Succinate--CoA ligase (sucD) in Akkermansia muciniphila

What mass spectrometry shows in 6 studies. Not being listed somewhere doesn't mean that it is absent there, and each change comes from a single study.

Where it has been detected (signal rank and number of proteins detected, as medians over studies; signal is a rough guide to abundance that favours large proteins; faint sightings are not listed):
• cultured cells: rank 140 of 1400 (4 studies, 46 to 160)
• feces (Mus musculus with Bacteroides caecimuris with Akkermansia muciniphila): rank 910 of 3900 (1 study)

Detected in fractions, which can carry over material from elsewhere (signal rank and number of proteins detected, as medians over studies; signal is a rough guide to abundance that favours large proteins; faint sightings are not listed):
• cultured cells, EV-free supernatant: rank 88 of 1000 (1 study)
• cultured cells, extracellular vesicles: rank 99 of 1200 (1 study)

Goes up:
• feces of gnotobiotic mice colonized with Bacteroides caecimuris | added Akkermansia muciniphila vs Bacteroides caecimuris alone, in control mice | quantified only in wild type, +Akkermansia (n=6)
• feces of gnotobiotic mice colonized with Bacteroides caecimuris | added Akkermansia muciniphila vs Bacteroides caecimuris alone, in Hsp60-deleted mice | quantified only in Hsp60 deletion, +Akkermansia (n=6)

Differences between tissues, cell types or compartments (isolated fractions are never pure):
• secreted fractions of Akkermansia muciniphila culture medium | extracellular vesicles vs EV-free supernatant | 2x lower (n=3)